SSU1, Sulfite efflux pump SSU1 in Saccharomyces cerevisiae

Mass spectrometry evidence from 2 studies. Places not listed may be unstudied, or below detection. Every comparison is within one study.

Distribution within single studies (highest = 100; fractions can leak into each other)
* fractions of cultured cells: ER membranes, Rtn1 immunoisolation 100, carbonate-washed membranes 70, crude membranes 34, whole 15

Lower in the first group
* nitrogen limitation (C/N 30) vs carbon limitation — Saccharomyces cerevisiae chemostat cultures at dilution rate 0.2 per hour — 2.1× (n=2)
* nitrogen limitation (C/N 50) vs carbon limitation — Saccharomyces cerevisiae chemostat cultures at dilution rate 0.2 per hour — 2.3× (n=2)
* nitrogen limitation (C/N 115) vs carbon limitation — Saccharomyces cerevisiae chemostat cultures at dilution rate 0.2 per hour — 2.5× (n=2)